RHO – Rhodopsin in Homo sapiens [P08100]

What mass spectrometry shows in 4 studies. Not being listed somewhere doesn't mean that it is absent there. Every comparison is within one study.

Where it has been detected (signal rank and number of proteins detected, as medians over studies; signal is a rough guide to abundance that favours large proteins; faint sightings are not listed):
• retina: rank 84 of 4100 (2 studies, 22 to 150)

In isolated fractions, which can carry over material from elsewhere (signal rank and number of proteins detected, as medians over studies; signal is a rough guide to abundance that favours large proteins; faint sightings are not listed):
• retina, RIPA buffer extract: rank 27 of 4600 (1 study)
• retina, lysis buffer extract: rank 250 of 4400 (1 study)
• hippocampus, lysis buffer extract: rank 630 of 4300 (1 study)
• retinal pigment epithelium, mitochondria-enriched fraction: rank 750 of 4100 (1 study)
• hippocampus, RIPA buffer extract: rank 960 of 4200 (1 study)